== Danio rerio dbnlb Drebrin-like b [F1QIB3] ==

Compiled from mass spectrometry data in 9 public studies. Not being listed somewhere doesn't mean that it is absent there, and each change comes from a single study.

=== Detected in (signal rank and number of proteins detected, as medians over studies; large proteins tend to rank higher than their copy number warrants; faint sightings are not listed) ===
  embryo  #290 of 3800 (1 study)
  PAC2 cells  #1100 of 6400 (1 study)
  sperm  #1000 of 4700 (1 study)
  endothelial cells  #690 of 2000 (1 study)
  eye  #900 of 2700 (1 study)
  telencephalon  #490 of 700 (1 study)
  atrium  #1800 of 5300 (1 study)
  larval trunk  #1900 of 5700 (1 study)
  liver  #1800 of 5200 (1 study)
  ventricle  #1900 of 5000 (1 study)